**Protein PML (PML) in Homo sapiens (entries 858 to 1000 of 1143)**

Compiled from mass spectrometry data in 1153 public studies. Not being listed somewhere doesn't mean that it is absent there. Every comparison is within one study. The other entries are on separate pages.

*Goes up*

• in vitro polarized macrophages derived from blood monocytes of healthy donors; M1 polarization (LPS + IFN-gamma) vs M2 polarization (IL-4 + IL-13): 5.3-fold (n=3)
• primary human myotubes differentiated in culture from skeletal muscle myoblasts in serum-free medium; day 10 vs day 1 of differentiation, with IGF1: 1.6-fold (n=4)
• primary human nasal epithelial cells differentiated at air-liquid interface; SARS-CoV-2 infection (72 h) vs mock infection: 1.4-fold (n=6)
• human NCI-H1944 lung adenocarcinoma cells; IFN-γ (24 h) vs no IFN-γ, both with negative control siRNA: 2.1-fold (n=3)
• human NCI-H1944 lung adenocarcinoma cells; IFN-γ (48 h) vs no IFN-γ, both with negative control siRNA: 2.1-fold (n=3)
• human NCI-H1944 lung adenocarcinoma cells; IFN-γ (24 h) vs no IFN-γ, both with PTP4A1 siRNA: 2-fold (n=3)
• human NCI-H1944 lung adenocarcinoma cells; IFN-γ (48 h) vs no IFN-γ, both with PTP4A1 siRNA: 2.2-fold (n=3)
• human OE33 oesophageal adenocarcinoma cells; radioresistant OE33R vs parental radiosensitive OE33P: 1.7-fold (n=4)
• formalin-fixed paraffin-embedded pancreas tissue from people; acinar cell carcinoma vs normal: 2.1-fold (n=9)
• formalin-fixed paraffin-embedded pancreas tissue from people; pancreatic ductal adenocarcinoma vs normal: 6.2-fold (n=9)
• human PaTu-8902 pancreatic cancer cells; 500 nM brequinar (7 days) vs DMSO: 1.6-fold (n=3)
• human PaTu-8902 pancreatic cancer cells; 5 uM brequinar (7 days) vs DMSO: 1.5-fold (n=3)
• human RC-K8 lymphoma cell clones; ZNF217 knockout vs wild type: 1.7-fold (n=4)
• human SH-SY5Y neuroblastoma cells; differentiated vs undifferentiated, wild type: 2-fold (n=3)
• human SH-SY5Y neuroblastoma cells; differentiation for 10 days vs undifferentiated, wild type: 2-fold (n=3)
• human SK-HEP-1 hepatocellular carcinoma cells; 3D culture vs 2D culture: 1.6-fold (n=4)
• human SNU475 hepatocarcinoma cells; PRDX6 knockout vs wild type: 2.1-fold (n=4)
• human SW620 colorectal adenocarcinoma cells; Pladienolide B (1.5 nM, 48 h) vs untreated: 1.3-fold (n=3)
• laser-microdissected grey matter of temporal cortex from human post-mortem brain; semantic dementia vs non-demented controls: 1.7-fold (n=22)
• human THP-1 monocytic cells; interferon alpha (10 ng/mL, 16 h) vs untreated: 1.8-fold (n=3)
• PMA-differentiated human THP-1 cells expressing dCas9-KRAB (CRISPRi); LPS (100 ng/ml, 8 h) vs unstimulated: 2-fold (n=6)
• human THP-1 monocytic cells; 40 nM bis-HTE-dd-cGAMP for 18 h vs untreated: 2.4-fold (n=4)
• PMA-differentiated human THP-1 macrophages; MVA infection (12 h) vs mock-infected (12 h): 1.4-fold (n=2)
• PMA-differentiated human THP-1 macrophages; heat-inactivated MVA (12 h) vs mock-infected (12 h): 2-fold (n=2)
• PMA-differentiated human THP-1 macrophages; M1-like polarization (IFN-gamma + LPS) vs M0 macrophages: 2.5-fold (n=3)
• human TOV-112D ovarian cancer cells treated with transfection reagent; tRNALeu(TAA) transfection vs no tRNA, both with 100 nM camptothecin: 4.7-fold (n=3)
• trophoblast organoids derived from human trophoblast stem cells; BAP1 overexpression vs control: 1.6-fold (n=3)
• human U251 glioblastoma cells under continuous temozolomide treatment; temozolomide for 10 days vs untreated: 1.6-fold (n=5)
• human U251 glioblastoma cells under continuous temozolomide treatment; temozolomide for 13 days vs untreated: 1.7-fold (n=5)
• chromatin fraction of human U2OS cells; H2O2 (5 min) vs untreated: 2.5-fold (n=4)
• chromatin fraction of human U2OS cells; H2O2 (20 min) vs untreated: 3-fold (n=4)
• human U-2 OS osteosarcoma cells; IFN-γ (24 h) vs untreated control at 24 h: 4.5-fold (n=3)
• human WI-38 fibroblast cells; aging vs control: 1.8-fold

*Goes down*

• human 22Rv1 prostate cancer cells vs human RWPE-1 benign prostate epithelial cells; 22Rv1 prostate cancer cells vs benign RWPE-1 cells, both in MEM: 4.3-fold (n=3)
• primary B cells isolated from human peripheral blood and cultured; EBV infection (2 days) vs uninfected: 1.4-fold (n=3)
• primary B cells isolated from human peripheral blood and cultured; EBV infection (4 days) vs uninfected: 1.8-fold (n=3)
• primary B cells isolated from human peripheral blood and cultured; EBV infection (7 days) vs uninfected: 1.7-fold (n=3)
• primary B cells isolated from human peripheral blood and cultured; EBV infection (14 days) vs uninfected: 1.6-fold (n=3)
• primary B cells isolated from human peripheral blood and cultured; EBV infection (28 days) vs uninfected: 1.6-fold (n=3)
• primary chronic lymphocytic leukemia B cells from peripheral blood of patients, cultured ex vivo; 96 h after BCR stimulation vs before stimulation: 2-fold (n=6)
• 10-week cortical organoids differentiated from human induced pluripotent stem cells vs human induced pluripotent stem cells (UCLiOO017-A-1 line); cortical organoids (IDMA medium) vs undifferentiated iPSCs: 1.9-fold (n=3)
• 10-week cortical organoids differentiated from human induced pluripotent stem cells vs human induced pluripotent stem cells (UCLiOO017-A-1 line); cortical organoids (BrainPhys medium) vs undifferentiated iPSCs: 4.2-fold (n=3)
• esophageal biopsies from humans; Barrett's esophagus vs normal esophagus: 2.9-fold (n=5)
• human HCT116 colorectal cancer cells; BRG1 knockout after 8 months vs early time point: 1.4-fold (n=2)
• human HEK293T cells; miR-34a vs negative control siRNA: 1.4-fold (n=5)
• induced hepatocytes differentiated from human iPSCs in culture vs human induced pluripotent stem cells; induced hepatocytes vs iPSCs, both control: 1.5-fold (n=5)
• human hiPSC-derived Ngn2-induced neurons vs human hiPSCs; Ngn2-induced neurons (18 days) vs hiPSCs: 1.7-fold (n=2)
• human induced pluripotent stem cells 201B7 vs human dermal fibroblasts HDF1388 in culture; iPSC 201B7 vs parental dermal fibroblasts: 6-fold (n=3)
• human KOLF2.1J iPSCs differentiated into neurons in culture; day 21 of neuronal differentiation vs undifferentiated iPSCs: 1.6-fold (n=5)
• human KOLF2.1J iPSCs differentiated into neurons in culture; day 28 of neuronal differentiation vs undifferentiated iPSCs: 1.7-fold (n=5)
• human iPSC-derived (KOLF2.1J) neurons differentiated for 21 days; HSV-1 (MOI 0.1, 5 days) vs mock infection: 1.9-fold (n=3)
• human iPSC-derived (KOLF2.1J) neurons differentiated for 21 days; HSV-1 (MOI 1, 5 days) vs mock infection: 2-fold (n=3)
• human Ff-I01 iPSCs differentiated into hepatocyte-like cells in 2D culture; day 11 of differentiation vs day 0 iPSCs: 1.4-fold (n=3)
• human Ff-I01 iPSCs differentiated into hepatocyte-like cells in 2D culture; day 13 of differentiation vs day 0 iPSCs: 1.6-fold (n=3)
• human K029A melanoma cells; chronic BRAF-inhibitor resistant vs parental, both DMSO-treated: 1.4-fold (n=3)
• lysosomes isolated by Lyso-IP from human K562 CRISPRi cells (total lysosomal extract); MYLIP knockdown vs non-targeting control: 2.2-fold (n=3)
• lysosomes isolated by Lyso-IP from human K562 CRISPRi cells (total lysosomal extract); ATP6V1E1 knockdown vs non-targeting control: 1.6-fold (n=3)
• human K562 chronic myeloid leukemia cells and their imatinib-resistant derivative ImR; imatinib-resistant ImR vs parental K562, both drug-free: 1.4-fold (n=4)
• immortalized human KM155C25 skeletal muscle satellite cells; differentiation day 3 (72 h) vs proliferating myoblasts (day -1): 1.4-fold (n=3)
• immortalized human KM155C25 skeletal muscle satellite cells; differentiation day 4 (96 h) vs proliferating myoblasts (day -1): 1.4-fold (n=3)
• fresh-frozen tumour tissue from patients with liver or bile duct cancers; hepatocellular carcinoma vs intrahepatic cholangiocarcinoma on normal liver: 2-fold (n=6)
• human LNCaP prostate cancer cells vs human RWPE-1 benign prostate epithelial cells; LNCaP prostate cancer cells vs benign RWPE-1 cells, both in MEM: 2.8-fold (n=3)
• laser-microdissected cells from FFPE lymph node tissue of a patient with composite lymphoma; classical Hodgkin lymphoma cells vs germinal centre B cells: 2.4-fold (n=4, technical repeats)
• laser-microdissected cells from FFPE lymph node tissue of a patient with composite lymphoma; classical Hodgkin lymphoma cells vs small lymphocytic lymphoma cells: 2.7-fold (n=4, technical repeats)
• human macrophages cultured on type I collagen; M2a vs M1 polarization, both in 2D culture: 7.3-fold (n=2)
• human macrophages cultured on type I collagen; M2a vs M1 polarization, both in 3D collagen gel: 8-fold (n=2)
• WHO grade I meningioma tumour tissue from patients; formalin-fixed paraffin-embedded vs fresh frozen preservation: 1.9-fold (n=8)
• primary human monocyte-derived macrophages differentiated in vitro from blood CD14+ monocytes; M2a (M-CSF, then IL-4 and IL-13) vs M1 (GM-CSF, then LPS and IFN-γ): 9.6-fold (n=4)
• primary human monocyte-derived macrophages differentiated in vitro from blood CD14+ monocytes; M2c (M-CSF, then IL-10) vs M1 (GM-CSF, then LPS and IFN-γ): 7.9-fold (n=4)
• 3D neural stem cell spheroids derived from human SBAD2 iPSCs by neural induction vs human SBAD2 induced pluripotent stem cells; day 21 neural stem cells vs day 0 iPSCs: quantified only in hiPSC D0 (n=5)
• human PC-3 prostate cancer cells; long-term zinc treatment vs untreated: 2.2-fold (n=3)
• human RD embryonal rhabdomyosarcoma cells; STAU1 knockdown vs control: 2.3-fold (n=3)
• human ReNcell neural stem cells differentiated into neurons; day 18 vs day 0 of neuronal induction, 2D culture: 1.3-fold (n=2)
• human RPE1 cells arrested in G1 with palbociclib; enlarged cells vs contact-inhibited cells, both in palbociclib for 6 days: 1.4-fold (n=3)
• in vitro stimulated primary human T cells; chronic vs acute stimulation at day 6: 1.7-fold (n=3)
• in vitro stimulated primary human T cells; chronic vs acute stimulation at day 8: 1.6-fold (n=3)
• human U-2 OS osteosarcoma cells; CPSF6 knockdown vs non-silencing control, both at 37 °C: 2.6-fold (n=4)
• human U-2 OS osteosarcoma cells; CPSF6 knockdown vs non-silencing control, both at 32 °C: 1.5-fold (n=4)
• human U-2 OS osteosarcoma cells; CPSF6 knockdown vs non-silencing control, both at 39 °C: 1.8-fold (n=4)
• human UM-Chor1 chordoma cells expressing Cas9; TBXT-inhibiting DARPin D4 vs control DARPin E3_5, both with non-targeting sgRNA: 1.5-fold (n=3)
• tissue-engineered human veins; reconditioning with whole blood vs decellularized: 1.5-fold (n=15)

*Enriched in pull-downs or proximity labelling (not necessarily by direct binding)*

• RIME pull-downs from human 42D enzalutamide-resistant prostate cancer cells; ARNTL pull-down vs IgG, enzalutamide-resistant 42D cells: 2.8-fold (n=4)
• RNA pull-downs from nuclear extract of human cultured cells; modified AMANZI A RNA pull-down vs sense control RNA pull-down: 2.5-fold (n=3)
• RNA pull-downs from nuclear extract of human cultured cells; unmodified AMANZI A RNA pull-down vs sense control RNA pull-down: 2.2-fold (n=3)
• RNA pull-downs from nuclear extract of human cultured cells; AMANZI G RNA pull-down vs sense control RNA pull-down: 4.9-fold (n=3)
• streptavidin BioID pull-downs from human HEK293 T-REx Flp-In cells; BirA*-METTL3 (N-terminal) pull-down vs NLS-BirA*: 2.2-fold (n=4)
• BioID proximity-labeling pull-downs from human Flp-In T-REx 293 cells; BirA-ADAR1 p110 EAA mutant vs BirA-GFP, both interferon alpha 2a treated: 2.1-fold (n=3)
• BioID proximity-labeling pull-downs from human Flp-In T-REx 293 cells; BirA-ADAR1 p110 EAA mutant vs BirA-GFP, both poly(I:C) treated: 2.2-fold (n=3)
• pull-downs from human HBL-1 DLBCL cells; anti-BCL7A pull-down vs IgG pull-down, cells with wild-type BCL7A: quantified only in BCL7A WT (n=2)
• immunoprecipitates from human HCT116 cells; anti-HUWE1 pull-down vs IgG control, in HUWE1-WT cells: 2.5-fold (n=3)
• anti-FLAG pull-downs from human HEK293 cells stably expressing FLAG-HA-EPOP vs anti-FLAG pull-downs from human HEK293 cells stably expressing FLAG-HA-GFP; EPOP C-terminal mutant pull-down vs GFP alone: quantified only in EPOP Cterm mutant (n=4)
• streptavidin pull-downs from human HEK293 cells; BirA*Flag-tLT330 pull-down vs BirA*Flag alone: 3.6-fold (n=3)
• anti-GFP pull-downs from human HEK293 cells; GFP-NRBP1 pull-down vs wild-type cells (no GFP), untreated: 2.4-fold (n=5, technical repeats)
• anti-GFP pull-downs from human HEK293 cells; GFP-NRBP1 pull-down vs wild-type cells (no GFP), both treated with 0.5 M sorbitol for 30 min: 2.7-fold (n=5, technical repeats)
• streptavidin pull-downs of biotinylated proteins from human HEK293T cells expressing BirA fusions; BirA-SMN vs BirA alone: 5.2-fold (n=3)
• native mononucleosome chromatin immunoprecipitates from human HEK293T cells; VPS72 antibody IP vs GFP antibody IP: 9.2-fold (n=2)
• ChIP pull-downs of crosslinked chromatin from human Jurkat cells; MYB ChIP vs IgG ChIP, both DMSO-treated: 5.2-fold (n=4)
• ChIP pull-downs of crosslinked chromatin from human Jurkat cells; MYB ChIP vs IgG ChIP, both dTAG-treated: 4-fold (n=4)
• streptavidin pull-downs with biotinylated monobodies from human K562 cell lysate; AS25 monobody pull-down vs HA4 Y87A control monobody pull-down: 16-fold (n=3)
• streptavidin pull-downs of biotinylated proteins from human MRC-5/hTERT lung fibroblasts expressing TurboID fusions; TYK2-TurboID vs TurboID-GFP-NES, no IFN-α2: quantified only in TYK2 0 min (n=3)
• anti-EVI1 immunoprecipitates from nuclear lysates of human MUTZ3 cells vs IgG control immunoprecipitates from nuclear lysates of human MUTZ3 cells; EVI1 IP vs IgG IP, in 4x PLASS control cells: quantified only in EVI1 IP PLASS (n=3)
• neutravidin pull-downs of biotinylated proteins from human NB4 cells expressing BirA ligase; C/EBPα p42-BirA vs BirA alone: 3.3-fold (n=8)
• neutravidin pull-downs of biotinylated proteins from human NB4 cells expressing BirA ligase; C/EBPα p30-BirA vs BirA alone: 3-fold (n=4)
• RIME pull-downs from human OCI-Ly7 lymphoma cells; anti-PCGF6 pull-down vs rabbit IgG, DMSO-treated cells: 4.8-fold (n=4)
• anti-BCOR and control IgG immunoprecipitates from low-passage human retinoblastoma cell lines; BCOR pull-down vs IgG control: quantified only in BCOR pulldown (n=3)
• streptavidin pull-downs of biotinylated proteins from human RKO cells expressing TurboID-TRIM52 vs streptavidin pull-downs of biotinylated proteins from human RKO cells expressing TurboID-EGFP; TurboID-TRIM52 pull-down vs TurboID-EGFP pull-down, both untreated: quantified only in TRIM52 untreated (n=3)
• streptavidin pull-downs of biotinylated proteins from human RKO cells expressing TurboID-TRIM52 vs streptavidin pull-downs of biotinylated proteins from human RKO cells expressing TurboID-EGFP; TurboID-TRIM52 pull-down vs TurboID-EGFP pull-down, both with epoxomicin: 5.7-fold (n=3)
• streptavidin pull-downs from human SH-SY5Y cells stably expressing myc-APEX2-CCNF; APEX2-CCNF biotinylation with biotin-phenol vs without biotin-phenol: quantified only in with biotin-phenol (n=3)
• anti-PML immunoprecipitates from nuclear extracts of human triple-negative breast cancer cells; PML IP vs PML IP with competing PML peptide: 11-fold (n=3)
• Ni-NTA pull-downs of RNF4-TULIP2 constructs from human U2OS cells; RNF4-TULIP2 pull-down vs RNF4-TULIP2-ΔGG pull-down: 380-fold (n=2)
• streptavidin pull-downs from human U2OS cell lines stably expressing TurboID constructs; TurboID-PML wild type vs TurboID alone: quantified only in PML WT (n=3)
• streptavidin pull-downs from human U2OS cell lines stably expressing TurboID constructs; TurboID-PML 3MAS mutant vs TurboID alone: quantified only in PML 3MAS (n=3)
• streptavidin pull-downs from human U2OS cell lines stably expressing TurboID constructs; TurboID-PML wild type vs TurboID alone, both with arsenic trioxide: quantified only in PML WT ATO (n=3)
• anti-HA pull-downs of the chromatin fraction from human U2OS SPT6-AID cells; HA-RPB3 pull-down vs untagged control pull-down: quantified only in HA-RPB3 control (n=3)
• anti-GFP nanobody pull-downs from nuclear extracts of human U2OS cells; YFP-PML pull-down vs wild-type control pull-down, both untreated: 480-fold (n=4)
• anti-GFP nanobody pull-downs from nuclear extracts of human U2OS cells; YFP-PML pull-down vs wild-type control pull-down, both treated with 1 uM arsenic for 2 h: 230-fold (n=4)
• immunoprecipitates from human U2OS cells; anti-SUMO2/3 IP vs control IgG IP, in wild-type cells: quantified only in WT SUMO2/3 IP (n=3)
• anti-telomere-factor ChIP pull-downs of crosslinked chromatin from human U2OS cells; ZBTB48 ChIP vs IgG ChIP: quantified only in ZBTB48 ChIP (n=4)
• streptavidin pull-downs from human U87MG glioma cells; endocytosed biotinylated capture vs control capture, normoxia: 3.3-fold (n=3)
• RIME chromatin pull-downs from human VCaP cells; SUMO2/3 pull-down vs IgG control pull-down, vehicle-treated: 66-fold (n=3)

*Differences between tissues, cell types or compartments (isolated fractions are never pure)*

• Homo sapiens; embryonal carcinoma cells vs foreskin fibroblasts: 2.5-fold lower (n=3)
• Homo sapiens; primary adipocytes vs stromal vascular fraction: 9.4-fold lower (n=7)
• Homo sapiens; blood outgrowth endothelial cells vs umbilical vein endothelial cells, both untreated: 1.6-fold higher (n=3)
• Homo sapiens CD4+ T cells; nucleus vs cytosol, resting cells: 4.6-fold higher (n=3)
• cortical brain tissue of healthy adult humans; isolated cerebral vessels vs bulk cortical tissue: 14-fold higher (n=4)
• Homo sapiens cultured cells; nucleus vs cytoplasm in mock-infected cells: 21-fold higher (n=4)
• laser-microdissected epithelial cells from human fallopian tube lesions and high-grade serous carcinoma; FOXJ1-positive vs FOXJ1-negative epithelium: 1.7-fold lower (n=25)
• laser-capture microdissected formalin-fixed lung tissue from humans; fibroblastic foci vs IPF alveoli: 14-fold lower (n=12)
• Homo sapiens; fibroblasts vs iPSCs: 2-fold higher (n=3)
• Homo sapiens; foreskin fibroblasts vs H9 embryonic stem cells: 1.5-fold higher (n=3)
• Homo sapiens; foreskin fibroblasts vs HS980 embryonic stem cells: 1.5-fold higher (n=3)
• Homo sapiens foreskin fibroblasts; nuclear vs cytoplasmic fraction, mock-infected: 23-fold higher (n=3)
• Homo sapiens HEK293F cells; nuclear fraction vs cytoplasmic fraction: 7.3-fold higher (n=4)
• human HEK293T cells expressing cleavable epitope-tagged REEP5; microsomes vs cell lysate: 1.8-fold higher (n=3)
• Homo sapiens; hepatic stellate cells vs hepatocytes: 9.3-fold higher (n=3)
• Homo sapiens; HepG2 cells vs PH5CH hepatocytes: 3-fold lower (n=3)
• Homo sapiens; HUVECs vs iPSCs: 6.9-fold higher (n=3)
• Homo sapiens iPSC-derived cortical neurons; neurites vs somata, wild-type ZNF804A: 2.2-fold lower (n=5)
• Homo sapiens; KURAMOCHI vs OVSAHO cells: 1.9-fold higher (n=6)
• Homo sapiens; KURAMOCHI vs NIHOVCAR3 cells: 2.5-fold higher (n=6)
• Homo sapiens; liver sinusoidal endothelial cells vs hepatocytes: 6.4-fold higher (n=3)
• Homo sapiens; monocytes vs CD8+ T cells: 2.8-fold lower (n=4)
• Homo sapiens; RKO cells vs iPSCs: 1.7-fold lower (n=3)